B2R950 – cDNA, FLJ94213, highly similar to Homo sapiens pregnancy-zone protein (PZP), mRNA, Homo sapiens

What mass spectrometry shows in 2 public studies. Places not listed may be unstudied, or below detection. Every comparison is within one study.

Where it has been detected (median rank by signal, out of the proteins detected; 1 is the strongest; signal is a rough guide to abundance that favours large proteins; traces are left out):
* gingival fibroblasts (Homo sapiens with Human alphaherpesvirus 1)  rank 300 of 5200 (1 study)

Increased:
* severe calcific aortic stenosis vs non-stenotic controls [aortic valve tissue from human patients]: 4.6x (n=9)

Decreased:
* HSV-1 infection 36 h vs 0 h [human gingival fibroblasts cultured in vitro]: 2.3x (n=3)
* HSV-1 infection 72 h vs 0 h [human gingival fibroblasts cultured in vitro]: 2.3x (n=3)